**Putative endonuclease/exonuclease/phosphatase family protein (BT_3783), Bacteroides thetaiotaomicron**

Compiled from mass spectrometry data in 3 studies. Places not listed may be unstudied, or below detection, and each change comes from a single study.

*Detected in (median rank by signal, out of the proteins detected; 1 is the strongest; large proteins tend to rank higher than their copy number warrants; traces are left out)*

cultured cells  #900 of 2000 (2 studies, 850 to 960)

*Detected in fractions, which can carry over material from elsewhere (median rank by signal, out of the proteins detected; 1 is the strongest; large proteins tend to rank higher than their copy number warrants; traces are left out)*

cultured cells, membranes  #280 of 3200 (1 study)

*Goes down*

Bacteroides thetaiotaomicron VPI-5482 cultures in minimal medium | egg-white protein vs yeast protein as sole carbon source | 7.5× (n=4)
whole cells of Bacteroides thetaiotaomicron VPI-5482 | BT1221 (G6PDH) deletion vs wild type | 2.3× (n=6)